**Mitochondrial-derived vesicles compared with their parental mitochondria in wild-type mouse brain**

Mitochondria isolated from wild-type mouse brain were incubated in an in vitro budding assay. The released vesicles were purified on a sucrose gradient, and their proteins were compared with those of the parental mitochondrial preparation. The comparison shows which mitochondrial proteins are selectively packaged into these vesicles.

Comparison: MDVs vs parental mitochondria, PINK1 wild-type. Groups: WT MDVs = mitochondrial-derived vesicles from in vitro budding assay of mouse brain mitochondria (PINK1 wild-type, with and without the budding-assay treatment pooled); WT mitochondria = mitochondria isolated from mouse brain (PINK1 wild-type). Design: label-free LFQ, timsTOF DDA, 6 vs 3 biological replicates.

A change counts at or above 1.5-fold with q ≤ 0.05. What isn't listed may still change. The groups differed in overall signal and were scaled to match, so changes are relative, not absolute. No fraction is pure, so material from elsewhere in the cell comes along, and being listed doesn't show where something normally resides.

Of 404 proteins compared, 99 were higher and 102 lower in “WT MDVs” than in “WT mitochondria”.

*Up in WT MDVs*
gene	description	fold_change
Cox6b1	Cytochrome c oxidase subunit 6B1	32-fold
Timm10	Mitochondrial import inner membrane translocase subunit Tim10	24-fold
Hspe1	10 kDa heat shock protein, mitochondrial	22-fold
Atp5if1	ATPase inhibitor, mitochondrial	21-fold
Atp5f1e	ATP synthase F(1) complex subunit epsilon, mitochondrial	12-fold
Anxa3	Annexin A3	11-fold
Rpl23a	Large ribosomal subunit protein uL23	11-fold
Mtatp8	ATP synthase F(0) complex subunit 8	11-fold
Cend1	Cell cycle exit and neuronal differentiation protein 1	11-fold
Clu	Clusterin	11-fold
Vgf	Neurosecretory protein VGF	10-fold
Ndufs6	NADH dehydrogenase [ubiquinone] iron-sulfur protein 6, mitochondrial	10-fold
Timm9	Mitochondrial import inner membrane translocase subunit Tim9	9.9-fold
Cox5b	Cytochrome c oxidase subunit 5B, mitochondrial	9.5-fold
H3c2	Histone H3.2	9.4-fold
Rpl32	Large ribosomal subunit protein eL32	9-fold
H2ac13/Hist1h2ao/H2ac4/…	Histone H2A type 1-I	8.1-fold
Rpl6	Large ribosomal subunit protein eL6	7.3-fold
Mrpl41	Large ribosomal subunit protein mL41	7.1-fold
Cox6c	Cytochrome c oxidase subunit 6C	7-fold
Timm10b	Mitochondrial import inner membrane translocase subunit Tim10 B	7-fold
Gaa	Lysosomal alpha-glucosidase	6.9-fold
Stmn1	Stathmin	6.8-fold
Ndufb2	NADH dehydrogenase [ubiquinone] 1 beta subcomplex subunit 2, mitochondrial	6.4-fold
Myl6	Myosin light polypeptide 6	6.4-fold
Arsb	Arylsulfatase B	6.3-fold
Mrps22	Small ribosomal subunit protein mS22	6.2-fold
Eps15l1	Epidermal growth factor receptor substrate 15-like 1	6.1-fold
Clta	Clathrin light chain A	6-fold
Ctsl	Procathepsin L	5.9-fold
Rps6	Small ribosomal subunit protein eS6	5.9-fold
Cotl1	Coactosin-like protein	5.8-fold
Ndufa2	NADH dehydrogenase [ubiquinone] 1 alpha subcomplex subunit 2	5.5-fold
Ndufb7	NADH dehydrogenase [ubiquinone] 1 beta subcomplex subunit 7	5.5-fold
Rpl13	Large ribosomal subunit protein eL13	5.4-fold
Txn	Thioredoxin	5.3-fold
Bcan	Brevican core protein	5.3-fold
Iscu	Iron-sulfur cluster assembly enzyme ISCU	5-fold
Mrpl12	Large ribosomal subunit protein bL12m	5-fold
Ndufa1	NADH dehydrogenase [ubiquinone] 1 alpha subcomplex subunit 1	4.8-fold
Atp5pf	ATP synthase peripheral stalk subunit F6, mitochondrial	4.8-fold
Scg2	Secretogranin-2	4.6-fold
Nucb1	Nucleobindin-1	4.6-fold
Rps21	Small ribosomal subunit protein eS21	4.6-fold
Rps14	Small ribosomal subunit protein uS11	4.4-fold
Rps7	Small ribosomal subunit protein eS7	4.4-fold
Atp6v1f	V-type proton ATPase subunit F	4.4-fold
Nherf1	Na(+)/H(+) exchange regulatory cofactor NHE-RF1	4.2-fold
Ppif	Peptidyl-prolyl cis-trans isomerase F, mitochondrial	4.2-fold
Epdr1	Mammalian ependymin-related protein 1	4.1-fold
Ckmt1	Creatine kinase U-type, mitochondrial	4-fold
Timm13	Mitochondrial import inner membrane translocase subunit Tim13	4-fold
Isca2	Iron-sulfur cluster assembly 2 homolog, mitochondrial	4-fold
Dld	Dihydrolipoyl dehydrogenase, mitochondrial	3.9-fold
Tf	Serotransferrin	3.9-fold
G3bp2	Ras GTPase-activating protein-binding protein 2	3.9-fold
Grpel1	GrpE protein homolog 1, mitochondrial	3.9-fold
Mtpn	Myotrophin	3.9-fold
Kgd4	Alpha-ketoglutarate dehydrogenase component 4	3.8-fold
Cltb	Clathrin light chain B	3.8-fold
Ndufb5	NADH dehydrogenase [ubiquinone] 1 beta subcomplex subunit 5, mitochondrial	3.6-fold
Hba	Hemoglobin subunit alpha	3.6-fold
Vcan	Versican core protein	3.5-fold
Slc6a11	Sodium- and chloride-dependent GABA transporter 3	3.5-fold
Fkbp1a	Peptidyl-prolyl cis-trans isomerase FKBP1A	3.4-fold
Prkcsh	Glucosidase 2 subunit beta	3.4-fold
Chchd3	MICOS complex subunit Mic19	3.4-fold
Hmgcl	Hydroxymethylglutaryl-CoA lyase, mitochondrial	3.4-fold
Lyrm4	LYR motif-containing protein 4	3.3-fold
Ndufs5	NADH dehydrogenase [ubiquinone] iron-sulfur protein 5	3.3-fold
Pld3	5'-3' exonuclease PLD3	3.2-fold
Ndufv3	NADH:ubiquinone oxidoreductase core subunit V3	3.2-fold
Erp29	Endoplasmic reticulum resident protein 29	3.2-fold
Psap	Prosaposin	3.1-fold
Hspd1	60 kDa heat shock protein, mitochondrial	3.1-fold
Rplp2	Large ribosomal subunit protein P2	3-fold
Tpm3	Tropomyosin 3, gamma	3-fold
Fabp3	Fatty acid-binding protein, heart	2.9-fold
Got2	Aspartate aminotransferase, mitochondrial	2.8-fold
Rps12	Small ribosomal subunit protein eS12	2.7-fold
Ndufa7	NADH dehydrogenase [ubiquinone] 1 alpha subcomplex subunit 7	2.7-fold
Ndufs4	NADH dehydrogenase [ubiquinone] iron-sulfur protein 4, mitochondrial	2.7-fold
Mdh2	Malate dehydrogenase, mitochondrial	2.6-fold
Coa6	Cytochrome c oxidase assembly factor 6 homolog	2.5-fold
Cfl1	Cofilin-1	2.5-fold
Uqcrb	Cytochrome b-c1 complex subunit 7	2.5-fold
Coro1a	Coronin-1A	2.5-fold
Uqcrh	Cytochrome b-c1 complex subunit 6, mitochondrial	2.4-fold
Calm3/Calm2/Calm1	Calmodulin-3	2.4-fold
Rpl8	Large ribosomal subunit protein uL2	2.4-fold
Hspa5	Endoplasmic reticulum chaperone BiP	2.3-fold
Prdx5	Peroxiredoxin-5, mitochondrial	2.3-fold
Cox5a	Cytochrome c oxidase subunit 5A, mitochondrial	2.3-fold
Timm8a1	Mitochondrial import inner membrane translocase subunit Tim8 A	2.3-fold
Ndufab1	Acyl carrier protein, mitochondrial	2.2-fold
Atp5me	ATP synthase F(0) complex subunit e, mitochondrial	2.2-fold
Rps8	Small ribosomal subunit protein eS8	2.2-fold
Calr	Calreticulin	2-fold
Atp5f1b	ATP synthase F(1) complex catalytic subunit beta, mitochondrial	1.9-fold

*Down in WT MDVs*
gene	name	fold_change
Sptan1	Spectrin alpha chain, non-erythrocytic 1	33-fold
Atp6v0a1	V-type proton ATPase 116 kDa subunit a 1	25-fold
Cnp	2',3'-cyclic-nucleotide 3'-phosphodiesterase	19-fold
Tubb5	Tubulin beta-5 chain	19-fold
Tuba1a	Tubulin alpha-1A chain	18-fold
Dnm1	Dynamin-1	17-fold
Syt1	Synaptotagmin-1	16-fold
Pgam1	Phosphoglycerate mutase 1	14-fold
Atp2a2	Sarcoplasmic/endoplasmic reticulum calcium ATPase 2	13-fold
Cltc	Clathrin heavy chain 1	13-fold
Uchl1	Ubiquitin carboxyl-terminal hydrolase isozyme L1	13-fold
Aldh6a1	Methylmalonate-semialdehyde/malonate-semialdehyde dehydrogenase [acylating], mitochondrial	12-fold
Camk2b	Calcium/calmodulin-dependent protein kinase type II subunit beta	11-fold
Syn1	Synapsin-1	10-fold
Atp2b1	Plasma membrane calcium-transporting ATPase 1	10-fold
Rab3a	Ras-related protein Rab-3A	10-fold
Cntn1	Contactin-1	10-fold
Pkm	Pyruvate kinase PKM	9.6-fold
Napb	Beta-soluble NSF attachment protein	8.9-fold
Tagln3	Transgelin-3	8.1-fold
Actn4	Alpha-actinin-4	8.1-fold
Slc25a12	Electrogenic aspartate/glutamate antiporter SLC25A12, mitochondrial	8.1-fold
Hsp90aa1	Heat shock protein HSP 90-alpha	8-fold
Ncam1	Neural cell adhesion molecule 1	7.9-fold
Stxbp1	Syntaxin-binding protein 1	7.6-fold
Dbn1	Drebrin	7.5-fold
Capza2	F-actin-capping protein subunit alpha-2	7.2-fold
Pc	Pyruvate carboxylase, mitochondrial	7-fold
Atp2b2	Calcium-transporting ATPase	7-fold
Prdx6	Peroxiredoxin-6	6.6-fold
Ak3	GTP:AMP phosphotransferase AK3, mitochondrial	6.5-fold
Tnr	Tenascin-R	6.4-fold
Septin3	Neuronal-specific septin-3	6.1-fold
Aldh2	Aldehyde dehydrogenase, mitochondrial	6.1-fold
Septin11	Septin-11	6.1-fold
Septin5	Septin	6-fold
Gnb1	Guanine nucleotide-binding protein G(I)/G(S)/G(T) subunit beta-1	5.8-fold
Phgdh	D-3-phosphoglycerate dehydrogenase	5.8-fold
Map6	Microtubule-associated protein 6	5.7-fold
Atp6v0d1	V-type proton ATPase subunit d 1	5.6-fold
Idh3g	Isocitrate dehydrogenase [NAD] subunit gamma 1, mitochondrial	5.5-fold
Slc12a5	Solute carrier family 12 member 5	5-fold
Gstm1	Glutathione S-transferase Mu 1	5-fold
Etfa	Electron transfer flavoprotein subunit alpha, mitochondrial	4.9-fold
Gapdh	Glyceraldehyde-3-phosphate dehydrogenase	4.9-fold
Pgk1	Phosphoglycerate kinase 1	4.7-fold
Nsf	Vesicle-fusing ATPase	4.7-fold
Ywhae	14-3-3 protein epsilon	4.6-fold
Snap25	Synaptosomal-associated protein 25	4.4-fold
Cbr1	Carbonyl reductase [NADPH] 1	4.4-fold
Syn2	Synapsin-2	4.3-fold
Ndufb9	NADH dehydrogenase [ubiquinone] 1 beta subcomplex subunit 9	4.3-fold
Septin7	Septin-7	4.2-fold
Pebp1	Phosphatidylethanolamine-binding protein 1	4.1-fold
Marcks	Myristoylated alanine-rich C-kinase substrate	4.1-fold
Cap1	Adenylyl cyclase-associated protein 1	4-fold
Slc25a11	Mitochondrial 2-oxoglutarate/malate carrier protein	3.9-fold
Aldoa	Fructose-bisphosphate aldolase A	3.9-fold
Nptn	Neuroplastin	3.8-fold
Pccb	Propionyl-CoA carboxylase beta chain, mitochondrial	3.8-fold
Tuba1b	Tubulin alpha-1B chain	3.8-fold
Maoa	Amine oxidase [flavin-containing] A	3.8-fold
Auh	Methylglutaconyl-CoA hydratase, mitochondrial	3.7-fold
Ap2b1	AP-2 complex subunit beta	3.7-fold
Ogdhl	2-oxoglutarate dehydrogenase-like, mitochondrial	3.7-fold
Mdh1	Malate dehydrogenase, cytoplasmic	3.7-fold
Gdi2	Rab GDP dissociation inhibitor beta	3.6-fold
Ndufv2	NADH dehydrogenase [ubiquinone] flavoprotein 2, mitochondrial	3.5-fold
Eno2	Gamma-enolase	3.5-fold
Ckb	Creatine kinase B-type	3.5-fold
Ywhaz	14-3-3 protein zeta/delta	3.4-fold
Tkt	Transketolase	3.3-fold
Gpd2	Glycerol-3-phosphate dehydrogenase, mitochondrial	3.2-fold
Glud1	Glutamate dehydrogenase 1, mitochondrial	3.2-fold
Tubb4b	Tubulin beta-4B chain	3.1-fold
Oxct1	Succinyl-CoA:3-ketoacid coenzyme A transferase 1, mitochondrial	3.1-fold
Nipsnap2	Protein NipSnap homolog 2	3-fold
Ndufb4	NADH dehydrogenase [ubiquinone] 1 beta subcomplex subunit 4	2.9-fold
Idh3b	Isocitrate dehydrogenase	2.9-fold
Atp1a3	Sodium/potassium-transporting ATPase subunit alpha-3	2.9-fold
Camk2a	Calcium/calmodulin-dependent protein kinase type II subunit alpha	2.9-fold
Gap43	Neuromodulin	2.8-fold
Opa1	Dynamin-like GTPase OPA1, mitochondrial	2.7-fold
Slc1a2	Excitatory amino acid transporter 2	2.7-fold
Prdx2	Peroxiredoxin-2	2.7-fold
Pcca	Propionyl-CoA carboxylase alpha chain, mitochondrial	2.7-fold
Gnao1	Guanine nucleotide-binding protein G(o) subunit alpha	2.7-fold
Glul	Glutamine synthetase	2.6-fold
Gls	Glutaminase kidney isoform, mitochondrial	2.5-fold
Hk1	Hexokinase-1	2.5-fold
Cycs	Cytochrome c, somatic	2.5-fold
Letm1	Mitochondrial proton/calcium exchanger protein	2.5-fold
Ndufs2	NADH dehydrogenase [ubiquinone] iron-sulfur protein 2, mitochondrial	2.4-fold
Cyc1	Cytochrome c1, heme protein, mitochondrial	2.4-fold
Ogdh	2-oxoglutarate dehydrogenase complex component E1	2.4-fold
Atp1a1	Sodium/potassium-transporting ATPase subunit alpha-1	2.4-fold
Atp5pb	ATP synthase peripheral stalk subunit b, mitochondrial	2.4-fold
Ndufa9	NADH dehydrogenase [ubiquinone] 1 alpha subcomplex subunit 9, mitochondrial	2.3-fold
Hsp90ab1	Heat shock protein HSP 90-beta	2.2-fold
Dpysl2	Dihydropyrimidinase-related protein 2	2.2-fold
Aldoc	Fructose-bisphosphate aldolase C	2.2-fold
Dlat	Dihydrolipoyllysine-residue acetyltransferase component of pyruvate dehydrogenase complex, mitochondrial	2.1-fold

Small TIM chaperones of the intermembrane space are higher in the vesicles: Tim9, Tim10, Tim10b and Tim8a. So are particular respiratory-chain subunits such as COX6B1, COX5B, COX6C and NDUFS6, along with the ATPase inhibitor. Synaptic vesicle and myelin proteins that contaminate crude brain mitochondria fall, among them synaptotagmin-1, synapsins, Rab3a, dynamin-1 and CNP. Histones and cytosolic ribosomal proteins also rise, which likely reflects material co-sedimenting in the gradient rather than vesicle cargo.